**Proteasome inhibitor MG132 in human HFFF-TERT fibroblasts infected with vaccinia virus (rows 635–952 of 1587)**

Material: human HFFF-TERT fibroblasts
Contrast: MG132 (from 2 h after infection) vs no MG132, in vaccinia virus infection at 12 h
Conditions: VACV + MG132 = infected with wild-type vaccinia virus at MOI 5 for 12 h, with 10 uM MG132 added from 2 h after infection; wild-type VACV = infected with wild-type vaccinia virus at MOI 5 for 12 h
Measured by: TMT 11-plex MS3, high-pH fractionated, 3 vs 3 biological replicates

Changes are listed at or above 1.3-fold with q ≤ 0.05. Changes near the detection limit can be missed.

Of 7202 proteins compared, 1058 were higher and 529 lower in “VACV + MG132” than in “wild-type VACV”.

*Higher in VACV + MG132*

| symbol | name | organism | factor |
| --- | --- | --- | --- |
| CPAP | Centrosomal P4.1-associated protein | Homo sapiens | 1.9-fold |
| TCF7L1 | Transcription factor 7-like 1 | Homo sapiens | 1.9-fold |
| CCN2 | CCN family member 2 | Homo sapiens | 1.9-fold |
| MBIP | MAP3K12-binding inhibitory protein 1 | Homo sapiens | 1.9-fold |
| GPRC5A | Retinoic acid-induced protein 3 | Homo sapiens | 1.9-fold |
| ZC3HAV1 | Zinc finger CCCH-type antiviral protein 1 | Homo sapiens | 1.9-fold |
| TENT4B | Terminal nucleotidyltransferase 4B | Homo sapiens | 1.9-fold |
| PPP1R8 | Nuclear inhibitor of protein phosphatase 1 | Homo sapiens | 1.9-fold |
| HLA-E | HLA class I histocompatibility antigen, alpha chain E | Homo sapiens | 1.9-fold |
| MAML1 | Mastermind-like protein 1 | Homo sapiens | 1.9-fold |
| DCN | Decorin | Homo sapiens | 1.9-fold |
| SDE2 | Splicing regulator SDE2 | Homo sapiens | 1.9-fold |
| LUM | Lumican | Homo sapiens | 1.9-fold |
| LAMA1 | Laminin subunit alpha-1 | Homo sapiens | 1.9-fold |
| FOS | Protein c-Fos | Homo sapiens | 1.9-fold |
| EPHA4 | Ephrin type-A receptor 4 | Homo sapiens | 1.8-fold |
| CDK4 | Cyclin-dependent kinase 4 | Homo sapiens | 1.8-fold |
| KIF23 | Kinesin-like protein KIF23 | Homo sapiens | 1.8-fold |
| MYADM | Myeloid-associated differentiation marker | Homo sapiens | 1.8-fold |
| SLC20A1 | Sodium-dependent phosphate transporter 1 | Homo sapiens | 1.8-fold |
| KIRREL1 | Kin of IRRE-like protein 1 | Homo sapiens | 1.8-fold |
| NR3C1 | Glucocorticoid receptor | Homo sapiens | 1.8-fold |
| HLTF | Helicase-like transcription factor | Homo sapiens | 1.8-fold |
| IL17RA | Interleukin-17 receptor A | Homo sapiens | 1.8-fold |
| STK17A | Serine/threonine-protein kinase 17A | Homo sapiens | 1.8-fold |
| TCEAL4 | Transcription elongation factor A protein-like 4 | Homo sapiens | 1.8-fold |
| THBS2 | Thrombospondin-2 | Homo sapiens | 1.8-fold |
| TTC3 | E3 ubiquitin-protein ligase TTC3 | Homo sapiens | 1.8-fold |
| COP1 | E3 ubiquitin-protein ligase COP1 | Homo sapiens | 1.8-fold |
| MSX2 | Homeobox protein MSX-2 | Homo sapiens | 1.8-fold |
| BIRC5 | Baculoviral IAP repeat-containing protein 5 | Homo sapiens | 1.8-fold |
| ADAM12 | Disintegrin and metalloproteinase domain-containing protein 12 | Homo sapiens | 1.8-fold |
| FOXC1 | Forkhead box protein C1 | Homo sapiens | 1.8-fold |
| C1R | Complement C1r subcomponent | Homo sapiens | 1.8-fold |
| MAML2 | Mastermind-like protein 2 | Homo sapiens | 1.8-fold |
| KDM5C | Lysine-specific demethylase 5C | Homo sapiens | 1.8-fold |
| ZFPM2 | Zinc finger protein ZFPM2 | Homo sapiens | 1.8-fold |
| SLC6A6 | Sodium- and chloride-dependent taurine transporter | Homo sapiens | 1.8-fold |
| CDC20 | Cell division cycle protein 20 homolog | Homo sapiens | 1.8-fold |
| SPTY2D1 | Protein SPT2 homolog | Homo sapiens | 1.8-fold |
| LMTK2 | Serine/threonine-protein kinase LMTK2 | Homo sapiens | 1.8-fold |
| MMP14 | Matrix metalloproteinase-14 | Homo sapiens | 1.8-fold |
| MASP1 | Mannan-binding lectin serine protease 1 | Homo sapiens | 1.8-fold |
| BUD23 | 18S rRNA (guanine-N(7))-methyltransferase | Homo sapiens | 1.8-fold |
| NR2F2 | COUP transcription factor 2 | Homo sapiens | 1.8-fold |
| ANGPTL4 | Angiopoietin-related protein 4 | Homo sapiens | 1.8-fold |
| NRP2 | Neuropilin-2 | Homo sapiens | 1.8-fold |
| ATG101 | Autophagy-related protein 101 | Homo sapiens | 1.8-fold |
| CCDC102B | Coiled-coil domain-containing protein 102B | Homo sapiens | 1.8-fold |
| ZBTB38 | Zinc finger and BTB domain-containing protein 38 | Homo sapiens | 1.8-fold |
| ASPM | Abnormal spindle-like microcephaly-associated protein | Homo sapiens | 1.8-fold |
| OPG204 | Soluble interferon alpha/beta receptor OPG204 | Vaccinia virus | 1.8-fold |
| ZC3H3 | Zinc finger CCCH domain-containing protein 3 | Homo sapiens | 1.8-fold |
| KLHDC2 | Kelch domain-containing protein 2 | Homo sapiens | 1.8-fold |
| DOT1L | Histone-lysine N-methyltransferase, H3 lysine-79 specific | Homo sapiens | 1.8-fold |
| SERPINE1 | Plasminogen activator inhibitor 1 | Homo sapiens | 1.8-fold |
| PTPMT1 | Phosphatidylglycerophosphatase and protein-tyrosine phosphatase 1 | Homo sapiens | 1.8-fold |
| MGRN1 | E3 ubiquitin-protein ligase MGRN1 | Homo sapiens | 1.8-fold |
| CREBBP | CREB-binding protein | Homo sapiens | 1.8-fold |
| OPG031 | Protein C4 | Vaccinia virus | 1.8-fold |
| GZF1 | GDNF-inducible zinc finger protein 1 | Homo sapiens | 1.8-fold |
| SVEP1 | Sushi, von Willebrand factor type A, EGF and pentraxin domain-containing protein 1 | Homo sapiens | 1.8-fold |
| ADAM9 | Disintegrin and metalloproteinase domain-containing protein 9 | Homo sapiens | 1.8-fold |
| SERF2 | Small EDRK-rich factor 2 | Homo sapiens | 1.8-fold |
| CHD6 | Chromodomain-helicase-DNA-binding protein 6 | Homo sapiens | 1.8-fold |
| PXDC1 | PX domain-containing protein 1 | Homo sapiens | 1.8-fold |
| BNC2 | Zinc finger protein basonuclin-2 | Homo sapiens | 1.8-fold |
| TAF7 | Transcription initiation factor TFIID subunit 7 | Homo sapiens | 1.8-fold |
| CILK1 | Serine/threonine-protein kinase ICK | Homo sapiens | 1.8-fold |
| ICE1 | Little elongation complex subunit 1 | Homo sapiens | 1.8-fold |
| FRMD4A | FERM domain-containing protein 4A | Homo sapiens | 1.8-fold |
| CWC25 | Pre-mRNA-splicing factor CWC25 homolog | Homo sapiens | 1.8-fold |
| KEAP1 | Kelch-like ECH-associated protein 1 | Homo sapiens | 1.8-fold |
| ZDBF2 | DBF4-type zinc finger-containing protein 2 | Homo sapiens | 1.8-fold |
| KDM4B | Lysine-specific demethylase 4B | Homo sapiens | 1.8-fold |
| SQSTM1 | Sequestosome-1 | Homo sapiens | 1.8-fold |
| OS9 | Protein OS-9 | Homo sapiens | 1.8-fold |
| TTC31 | Tetratricopeptide repeat protein 31 | Homo sapiens | 1.7-fold |
| GNB5 | Guanine nucleotide-binding protein subunit beta-5 | Homo sapiens | 1.7-fold |
| KANSL1 | KAT8 regulatory NSL complex subunit 1 | Homo sapiens | 1.7-fold |
| DLC1 | Rho GTPase-activating protein 7 | Homo sapiens | 1.7-fold |
| BMPR2 | Bone morphogenetic protein receptor type-2 | Homo sapiens | 1.7-fold |
| SLC29A1 | Equilibrative nucleoside transporter 1 | Homo sapiens | 1.7-fold |
| RRAD | GTP-binding protein RAD | Homo sapiens | 1.7-fold |
| HMCES | Abasic site processing protein HMCES | Homo sapiens | 1.7-fold |
| THBS1 | Thrombospondin-1 | Homo sapiens | 1.7-fold |
| ERRFI1 | ERBB receptor feedback inhibitor 1 | Homo sapiens | 1.7-fold |
| RNF169 | E3 ubiquitin-protein ligase RNF169 | Homo sapiens | 1.7-fold |
| TRIM23 | E3 ubiquitin-protein ligase TRIM23 | Homo sapiens | 1.7-fold |
| ALDH3B1 | Aldehyde dehydrogenase family 3 member B1 | Homo sapiens | 1.7-fold |
| DCAF13 | DDB1- and CUL4-associated factor 13 | Homo sapiens | 1.7-fold |
| AEBP1 | Adipocyte enhancer-binding protein 1 | Homo sapiens | 1.7-fold |
| MUL1 | Mitochondrial ubiquitin ligase activator of NFKB 1 | Homo sapiens | 1.7-fold |
| OPG174 | 3 beta-hydroxysteroid dehydrogenase/Delta 5-->4-isomerase | Vaccinia virus | 1.7-fold |
| GNAS | Guanine nucleotide-binding protein G(s) subunit alpha isoforms XLas | Homo sapiens | 1.7-fold |
| NSD1 | Histone-lysine N-methyltransferase, H3 lysine-36 specific | Homo sapiens | 1.7-fold |
| TGFBR1 | TGF-beta receptor type-1 | Homo sapiens | 1.7-fold |
| ZFX | Zinc finger X-chromosomal protein | Homo sapiens | 1.7-fold |
| CKS1B | Cyclin-dependent kinases regulatory subunit 1 | Homo sapiens | 1.7-fold |
| JMJD1C | Probable JmjC domain-containing histone demethylation protein 2C | Homo sapiens | 1.7-fold |
| ASXL2 | Putative Polycomb group protein ASXL2 | Homo sapiens | 1.7-fold |
| CFAP97 | Cilia- and flagella-associated protein 97 | Homo sapiens | 1.7-fold |
| CHD7 | Chromodomain-helicase-DNA-binding protein 7 | Homo sapiens | 1.7-fold |
| GJA1 | Gap junction alpha-1 protein | Homo sapiens | 1.7-fold |
| JAK2 | Tyrosine-protein kinase JAK2 | Homo sapiens | 1.7-fold |
| POTEI | POTE ankyrin domain family member I | Homo sapiens | 1.7-fold |
| ZNF219 | Zinc finger protein 219 | Homo sapiens | 1.7-fold |
| IRX5 | Iroquois-class homeodomain protein IRX-5 | Homo sapiens | 1.7-fold |
| NUAK1 | NUAK family SNF1-like kinase 1 | Homo sapiens | 1.7-fold |
| KLF12 | Krueppel-like factor 12 | Homo sapiens | 1.7-fold |
| JUNB | Transcription factor JunB | Homo sapiens | 1.7-fold |
| SH3BP5 | SH3 domain-binding protein 5 | Homo sapiens | 1.7-fold |
| ETNK1 | Ethanolamine kinase 1 | Homo sapiens | 1.7-fold |
| SPARC | SPARC | Homo sapiens | 1.7-fold |
| PRICKLE1 | Prickle-like protein 1 | Homo sapiens | 1.7-fold |
| RCBTB2 | RCC1 and BTB domain-containing protein 2 | Homo sapiens | 1.7-fold |
| HELLS | Lymphoid-specific helicase | Homo sapiens | 1.7-fold |
| GON4L | GON-4-like protein | Homo sapiens | 1.7-fold |
| UBE2C | Ubiquitin-conjugating enzyme E2 C | Homo sapiens | 1.7-fold |
| CALHM5 | Calcium homeostasis modulator protein 5 | Homo sapiens | 1.7-fold |
| RPS6KC1 | Ribosomal protein S6 kinase delta-1 | Homo sapiens | 1.7-fold |
| NTN4 | Netrin-4 | Homo sapiens | 1.7-fold |
| ZBTB4 | Zinc finger and BTB domain-containing protein 4 | Homo sapiens | 1.7-fold |
| CSNK1D | Casein kinase I isoform delta | Homo sapiens | 1.7-fold |
| VGLL3 | Transcription cofactor vestigial-like protein 3 | Homo sapiens | 1.7-fold |
| TERF1 | Telomeric repeat-binding factor 1 | Homo sapiens | 1.7-fold |
| C4B | Complement C4-B | Homo sapiens | 1.7-fold |
| PHC3 | Polyhomeotic-like protein 3 | Homo sapiens | 1.7-fold |
| PDGFRB | Platelet-derived growth factor receptor beta | Homo sapiens | 1.7-fold |
| GEM | GTP-binding protein GEM | Homo sapiens | 1.7-fold |
| TRIM37 | E3 ubiquitin-protein ligase TRIM37 | Homo sapiens | 1.7-fold |
| PAIP2 | Polyadenylate-binding protein-interacting protein 2 | Homo sapiens | 1.7-fold |
| PLP2 | Proteolipid protein 2 | Homo sapiens | 1.7-fold |
| OPG071 | DNA polymerase | Vaccinia virus | 1.7-fold |
| CACNA1C | Voltage-dependent L-type calcium channel subunit alpha-1C | Homo sapiens | 1.7-fold |
| STK17B | Serine/threonine-protein kinase 17B | Homo sapiens | 1.7-fold |
| PLD3 | 5'-3' exonuclease PLD3 | Homo sapiens | 1.7-fold |
| SLU7 | Pre-mRNA-splicing factor SLU7 | Homo sapiens | 1.6-fold |
| BRPF3 | Bromodomain and PHD finger-containing protein 3 | Homo sapiens | 1.6-fold |
| ADCY6 | Adenylate cyclase type 6 | Homo sapiens | 1.6-fold |
| PHF20L1 | PHD finger protein 20-like protein 1 | Homo sapiens | 1.6-fold |
| ZBTB17 | Zinc finger and BTB domain-containing protein 17 | Homo sapiens | 1.6-fold |
| EGFR | Epidermal growth factor receptor | Homo sapiens | 1.6-fold |
| VACWR026 | Kelch repeat protein C2 | Vaccinia virus | 1.6-fold |
| SLC39A14 | Metal cation symporter ZIP14 | Homo sapiens | 1.6-fold |
| NTHL1 | Endonuclease III-like protein 1 | Homo sapiens | 1.6-fold |
| ANKRD11 | Ankyrin repeat domain-containing protein 11 | Homo sapiens | 1.6-fold |
| ARHGAP22 | Rho GTPase-activating protein 22 | Homo sapiens | 1.6-fold |
| OPG150 | Intermediate transcription factor 3 large subunit | Vaccinia virus | 1.6-fold |
| RSPRY1 | RING finger and SPRY domain-containing protein 1 | Homo sapiens | 1.6-fold |
| GLIPR1 | Glioma pathogenesis-related protein 1 | Homo sapiens | 1.6-fold |
| PTPRG | Receptor-type tyrosine-protein phosphatase gamma | Homo sapiens | 1.6-fold |
| BBX | HMG box transcription factor BBX | Homo sapiens | 1.6-fold |
| GAS6 | Growth arrest-specific protein 6 | Homo sapiens | 1.6-fold |
| SLIT3 | Slit homolog 3 protein | Homo sapiens | 1.6-fold |
| C2CD3 | C2 domain-containing protein 3 | Homo sapiens | 1.6-fold |
| ANGPT1 | Angiopoietin-1 | Homo sapiens | 1.6-fold |
| CCDC82 | Coiled-coil domain-containing protein 82 | Homo sapiens | 1.6-fold |
| KHNYN | Protein KHNYN | Homo sapiens | 1.6-fold |

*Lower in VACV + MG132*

| gene name | protein name | matched species | factor |
| --- | --- | --- | --- |
| BCAT1 | Branched-chain-amino-acid aminotransferase, cytosolic | Homo sapiens | 1.4-fold |
| TKFC | Triokinase/FMN cyclase | Homo sapiens | 1.4-fold |
| TTLL12 | Tubulin--tyrosine ligase-like protein 12 | Homo sapiens | 1.4-fold |
| UAP1L1 | UDP-N-acetylhexosamine pyrophosphorylase-like protein 1 | Homo sapiens | 1.4-fold |
| PGM3 | Phosphoacetylglucosamine mutase | Homo sapiens | 1.4-fold |
| EML2 | Echinoderm microtubule-associated protein-like 2 | Homo sapiens | 1.4-fold |
| PAICS | Bifunctional phosphoribosylaminoimidazole carboxylase/phosphoribosylaminoimidazole succinocarboxamide synthetase | Homo sapiens | 1.4-fold |
| TYW5 | tRNA wybutosine-synthesizing protein 5 | Homo sapiens | 1.4-fold |
| MCTS1 | Malignant T-cell-amplified sequence 1 | Homo sapiens | 1.4-fold |
| DAPK2 | Death-associated protein kinase 2 | Homo sapiens | 1.4-fold |
| ARHGAP18 | Rho GTPase-activating protein 18 | Homo sapiens | 1.4-fold |
| OPG101 | Thymidine kinase | Vaccinia virus | 1.4-fold |
| OPG094 | Entry-fusion complex protein OPG094 | Vaccinia virus | 1.4-fold |
| EEF1A2 | Elongation factor 1-alpha 2 | Homo sapiens | 1.4-fold |
| NANS | N-acetylneuraminate-9-phosphate synthase | Homo sapiens | 1.4-fold |
| PPIL3 | Peptidyl-prolyl cis-trans isomerase-like 3 | Homo sapiens | 1.4-fold |
| PTGR2 | Prostaglandin reductase 2 | Homo sapiens | 1.4-fold |
| ACYP1 | Acylphosphatase-1 | Homo sapiens | 1.4-fold |
| RANGAP1 | Ran GTPase-activating protein 1 | Homo sapiens | 1.4-fold |
| EEF1A1P5 | Putative elongation factor 1-alpha-like 3 | Homo sapiens | 1.4-fold |
| LSM8 | U6 snRNA-associated Sm-like protein LSm8 | Homo sapiens | 1.4-fold |
| NR2C2AP | Nuclear receptor 2C2-associated protein | Homo sapiens | 1.3-fold |
| HS1BP3 | HCLS1-binding protein 3 | Homo sapiens | 1.3-fold |
| CZIB | CXXC motif containing zinc binding protein | Homo sapiens | 1.3-fold |
| MTPN | Myotrophin | Homo sapiens | 1.3-fold |
| NDRG3 | Protein NDRG3 | Homo sapiens | 1.3-fold |
| RIMOC1 | RAB7A-interacting MON1-CCZ1 complex subunit 1 | Homo sapiens | 1.3-fold |
| CIAO1 | Probable cytosolic iron-sulfur protein assembly protein CIAO1 | Homo sapiens | 1.3-fold |
| THOP1 | Thimet oligopeptidase | Homo sapiens | 1.3-fold |
| OPG082 | Telomere-binding protein OPG082 | Vaccinia virus | 1.3-fold |
| IFT27 | Intraflagellar transport protein 27 homolog | Homo sapiens | 1.3-fold |
| TUBB4B | Tubulin beta-4B chain | Homo sapiens | 1.3-fold |
| ZPR1 | Zinc finger protein ZPR1 | Homo sapiens | 1.3-fold |
| ASL | Argininosuccinate lyase | Homo sapiens | 1.3-fold |
| GRHPR | Glyoxylate reductase/hydroxypyruvate reductase | Homo sapiens | 1.3-fold |
| PPM1B | Protein phosphatase 1B | Homo sapiens | 1.3-fold |
| G6PD | Glucose-6-phosphate 1-dehydrogenase | Homo sapiens | 1.3-fold |
| HSPBP1 | Hsp70-binding protein 1 | Homo sapiens | 1.3-fold |
| CBR3 | Carbonyl reductase [NADPH] 3 | Homo sapiens | 1.3-fold |
| REXO2 | Oligoribonuclease, mitochondrial | Homo sapiens | 1.3-fold |
| WDR1 | WD repeat-containing protein 1 | Homo sapiens | 1.3-fold |
| GALE | UDP-glucose 4-epimerase | Homo sapiens | 1.3-fold |
| TUBB3 | Tubulin beta-3 chain | Homo sapiens | 1.3-fold |
| SCYL3 | Protein-associating with the carboxyl-terminal domain of ezrin | Homo sapiens | 1.3-fold |
| PRMT5 | Protein arginine N-methyltransferase 5 | Homo sapiens | 1.3-fold |
| ADO | 2-aminoethanethiol dioxygenase | Homo sapiens | 1.3-fold |
| BIN1 | Myc box-dependent-interacting protein 1 | Homo sapiens | 1.3-fold |
| GAPDH | Glyceraldehyde-3-phosphate dehydrogenase | Homo sapiens | 1.3-fold |
| TUBB | Tubulin beta chain | Homo sapiens | 1.3-fold |
| PTGR1 | Prostaglandin reductase 1 | Homo sapiens | 1.3-fold |
| PCYT2 | Ethanolamine-phosphate cytidylyltransferase | Homo sapiens | 1.3-fold |
| CFL1 | Cofilin-1 | Homo sapiens | 1.3-fold |
| DCK | Deoxycytidine kinase | Homo sapiens | 1.3-fold |
| NMT1 | Glycylpeptide N-tetradecanoyltransferase 1 | Homo sapiens | 1.3-fold |
| PTGES3 | Prostaglandin E synthase 3 | Homo sapiens | 1.3-fold |
| PIN1 | Peptidyl-prolyl cis-trans isomerase NIMA-interacting 1 | Homo sapiens | 1.3-fold |
| NAA10 | N-alpha-acetyltransferase 10 | Homo sapiens | 1.3-fold |
| TLR9 | Toll-like receptor 9 | Homo sapiens | 1.3-fold |
| TARS1 | Threonine--tRNA ligase 1, cytoplasmic | Homo sapiens | 1.3-fold |
| YWHAH | 14-3-3 protein eta | Homo sapiens | 1.3-fold |
| PXK | PX domain-containing protein kinase-like protein | Homo sapiens | 1.3-fold |
| MAPK1 | Mitogen-activated protein kinase 1 | Homo sapiens | 1.3-fold |
| EPS8L2 | Epidermal growth factor receptor kinase substrate 8-like protein 2 | Homo sapiens | 1.3-fold |
| FBXO4 | F-box only protein 4 | Homo sapiens | 1.3-fold |
| IDE | Insulin-degrading enzyme | Homo sapiens | 1.3-fold |
| DPYSL3 | Dihydropyrimidinase-related protein 3 | Homo sapiens | 1.3-fold |
| BZW2 | eIF5-mimic protein 1 | Homo sapiens | 1.3-fold |
| LANCL1 | Glutathione S-transferase LANCL1 | Homo sapiens | 1.3-fold |
| MEMO1 | Protein MEMO1 | Homo sapiens | 1.3-fold |
| AP1B1 | AP-1 complex subunit beta-1 | Homo sapiens | 1.3-fold |
| UFM1 | Ubiquitin-fold modifier 1 | Homo sapiens | 1.3-fold |
| DTD1 | D-aminoacyl-tRNA deacylase 1 | Homo sapiens | 1.3-fold |
| ITPA | Inosine triphosphate pyrophosphatase | Homo sapiens | 1.3-fold |
| YWHAG | 14-3-3 protein gamma | Homo sapiens | 1.3-fold |
| ACOT7 | Cytosolic acyl coenzyme A thioester hydrolase | Homo sapiens | 1.3-fold |
| MAP2K2 | Dual specificity mitogen-activated protein kinase kinase 2 | Homo sapiens | 1.3-fold |
| EIF4A1 | Eukaryotic initiation factor 4A-I | Homo sapiens | 1.3-fold |
| NAMPT | Nicotinamide phosphoribosyltransferase | Homo sapiens | 1.3-fold |
| EIF2B1 | Translation initiation factor eIF2B subunit alpha | Homo sapiens | 1.3-fold |
| DCTD | Deoxycytidylate deaminase | Homo sapiens | 1.3-fold |
| HARS1 | Histidine--tRNA ligase, cytoplasmic | Homo sapiens | 1.3-fold |
| ARIH2 | E3 ubiquitin-protein ligase ARIH2 | Homo sapiens | 1.3-fold |
| OPG188 | Poxin | Vaccinia virus | 1.3-fold |
| UBE2I | SUMO-conjugating enzyme UBC9 | Homo sapiens | 1.3-fold |
| EEIG1 | Early estrogen-induced gene 1 protein | Homo sapiens | 1.3-fold |
| NUDT1 | Oxidized purine nucleoside triphosphate hydrolase | Homo sapiens | 1.3-fold |
| CAMK1 | Calcium/calmodulin-dependent protein kinase type 1 | Homo sapiens | 1.3-fold |
| PSPH | Phosphoserine phosphatase | Homo sapiens | 1.3-fold |
| LSM1 | U6 snRNA-associated Sm-like protein LSm1 | Homo sapiens | 1.3-fold |
| PLIN3 | Perilipin-3 | Homo sapiens | 1.3-fold |
| SPR | Sepiapterin reductase | Homo sapiens | 1.3-fold |
| PBDC1 | Protein PBDC1 | Homo sapiens | 1.3-fold |
| APRT | Adenine phosphoribosyltransferase | Homo sapiens | 1.3-fold |
| CTPS1 | CTP synthase 1 | Homo sapiens | 1.3-fold |
| TP53I3 | Quinone oxidoreductase PIG3 | Homo sapiens | 1.3-fold |
| HYPK | Huntingtin-interacting protein K | Homo sapiens | 1.3-fold |
| PSMD10 | 26S proteasome non-ATPase regulatory subunit 10 | Homo sapiens | 1.3-fold |
| GOT1 | Aspartate aminotransferase, cytoplasmic | Homo sapiens | 1.3-fold |
| PHPT1 | 14 kDa phosphohistidine phosphatase | Homo sapiens | 1.3-fold |
| METTL26 | Methyltransferase-like 26 | Homo sapiens | 1.3-fold |
| GDI2 | Rab GDP dissociation inhibitor beta | Homo sapiens | 1.3-fold |
| UBA5 | Ubiquitin-like modifier-activating enzyme 5 | Homo sapiens | 1.3-fold |
| PDXP | Chronophin | Homo sapiens | 1.3-fold |
| UGDH | UDP-glucose 6-dehydrogenase | Homo sapiens | 1.3-fold |
| GDI1 | Rab GDP dissociation inhibitor alpha | Homo sapiens | 1.3-fold |
| PSMG4 | Proteasome assembly chaperone 4 | Homo sapiens | 1.3-fold |
| TALDO1 | Transaldolase | Homo sapiens | 1.3-fold |
| NUBP2 | Cytosolic Fe-S cluster assembly factor NUBP2 | Homo sapiens | 1.3-fold |
| CRADD | Death domain-containing protein CRADD | Homo sapiens | 1.3-fold |
| NUDCD1 | NudC domain-containing protein 1 | Homo sapiens | 1.3-fold |
| NQO1 | NAD(P)H dehydrogenase [quinone] 1 | Homo sapiens | 1.3-fold |
| TATDN1 | Deoxyribonuclease TATDN1 | Homo sapiens | 1.3-fold |
| ANXA5 | Annexin A5 | Homo sapiens | 1.3-fold |
| BCL10 | B-cell lymphoma/leukemia 10 | Homo sapiens | 1.3-fold |
| PTRHD1 | Putative peptidyl-tRNA hydrolase PTRHD1 | Homo sapiens | 1.3-fold |
| SBDS | Ribosome maturation protein SBDS | Homo sapiens | 1.3-fold |
| TBCB | Tubulin-folding cofactor B | Homo sapiens | 1.3-fold |
| UBFD1 | Ubiquitin domain-containing protein UBFD1 | Homo sapiens | 1.3-fold |
| EIF4B | Eukaryotic translation initiation factor 4B | Homo sapiens | 1.3-fold |
| YWHAZ | 14-3-3 protein zeta/delta | Homo sapiens | 1.3-fold |
| AAMDC | Mth938 domain-containing protein | Homo sapiens | 1.3-fold |
| IMPACT | Protein IMPACT | Homo sapiens | 1.3-fold |
| BTF3L4 | Transcription factor BTF3 homolog 4 | Homo sapiens | 1.3-fold |
| DFFA | DNA fragmentation factor subunit alpha | Homo sapiens | 1.3-fold |
| BPGM | Bisphosphoglycerate mutase | Homo sapiens | 1.3-fold |
| IPO7 | Importin-7 | Homo sapiens | 1.3-fold |
| GSTM3 | Glutathione S-transferase Mu 3 | Homo sapiens | 1.3-fold |
| L3HYPDH | Trans-3-hydroxy-L-proline dehydratase | Homo sapiens | 1.3-fold |
| AKR7A2 | Aflatoxin B1 aldehyde reductase member 2 | Homo sapiens | 1.3-fold |
| PNP | Purine nucleoside phosphorylase | Homo sapiens | 1.3-fold |
| S100A13 | Protein S100-A13 | Homo sapiens | 1.3-fold |
| ALAD | Delta-aminolevulinic acid dehydratase | Homo sapiens | 1.3-fold |
| PGP | Glycerol-3-phosphate phosphatase | Homo sapiens | 1.3-fold |
| USP14 | Ubiquitin carboxyl-terminal hydrolase 14 | Homo sapiens | 1.3-fold |
| WARS1 | Tryptophan--tRNA ligase, cytoplasmic | Homo sapiens | 1.3-fold |
| GUK1 | Guanylate kinase | Homo sapiens | 1.3-fold |
| RIC8A | Chaperone Ric-8A | Homo sapiens | 1.3-fold |
| NRDC | Nardilysin | Homo sapiens | 1.3-fold |
| CFL2 | Cofilin-2 | Homo sapiens | 1.3-fold |
| DRG2 | Developmentally-regulated GTP-binding protein 2 | Homo sapiens | 1.3-fold |
| GSPT2 | Eukaryotic peptide chain release factor GTP-binding subunit ERF3B | Homo sapiens | 1.3-fold |
| AARS1 | Alanine--tRNA ligase, cytoplasmic | Homo sapiens | 1.3-fold |
| CDKN2C | Cyclin-dependent kinase 4 inhibitor C | Homo sapiens | 1.3-fold |
| TBCEL | Tubulin-specific chaperone cofactor E-like protein | Homo sapiens | 1.3-fold |
| APEX1 | DNA repair nuclease/redox regulator APEX1 | Homo sapiens | 1.3-fold |
| FARSB | Phenylalanine--tRNA ligase beta subunit | Homo sapiens | 1.3-fold |
| CBL | E3 ubiquitin-protein ligase CBL | Homo sapiens | 1.3-fold |
| HYI | Putative hydroxypyruvate isomerase | Homo sapiens | 1.3-fold |
| RPLP1 | Large ribosomal subunit protein P1 | Homo sapiens | 1.3-fold |
| EIF2S3 | Eukaryotic translation initiation factor 2 subunit 3 | Homo sapiens | 1.3-fold |
| TBC1D13 | TBC1 domain family member 13 | Homo sapiens | 1.3-fold |
| UBA1 | Ubiquitin-like modifier-activating enzyme 1 | Homo sapiens | 1.3-fold |
| ACBD7 | Acyl-CoA-binding domain-containing protein 7 | Homo sapiens | 1.3-fold |
| GSN | Gelsolin | Homo sapiens | 1.3-fold |
| PFKP | ATP-dependent 6-phosphofructokinase, platelet type | Homo sapiens | 1.3-fold |
| FN3KRP | Ketosamine-3-kinase | Homo sapiens | 1.3-fold |
| UMPS | Uridine 5'-monophosphate synthase | Homo sapiens | 1.3-fold |
| MAPK9 | Mitogen-activated protein kinase 9 | Homo sapiens | 1.3-fold |
| MSRB2 | Methionine-R-sulfoxide reductase B2, mitochondrial | Homo sapiens | 1.3-fold |